**Arabidopsis thaliana SDH2-3, Succinate dehydrogenase [ubiquinone] iron-sulfur subunit 3, mitochondrial**

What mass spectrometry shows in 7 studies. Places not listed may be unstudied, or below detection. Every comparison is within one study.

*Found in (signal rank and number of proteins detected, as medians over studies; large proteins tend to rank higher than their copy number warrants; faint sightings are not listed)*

dry seed  no. 830 of 2800 (1 study)
seed  no. 810 of 1400 (3 studies, 500 to 820)
seedling  no. 3900 of 6800 (1 study)

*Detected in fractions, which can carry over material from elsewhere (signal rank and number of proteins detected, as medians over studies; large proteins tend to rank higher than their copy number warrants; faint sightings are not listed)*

seed, polysomes  no. 420 of 5300 (1 study)
seed, monosomes  no. 710 of 6300 (1 study)

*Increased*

seeds of Arabidopsis thaliana accession Cvi-0 vs seeds of Arabidopsis thaliana accession Col-0; Cvi-0 vs Col-0, imbibed seeds, monosomal fraction: 2.3× (n=3)
8-day-old dark-grown seedlings of Arabidopsis thaliana; lon1-1 mutant vs wild type Col-0: 3.5× (n=3)

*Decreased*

seeds of Arabidopsis thaliana Col-0; 48 h vs 26 h after imbibition: 5.4× (n=3)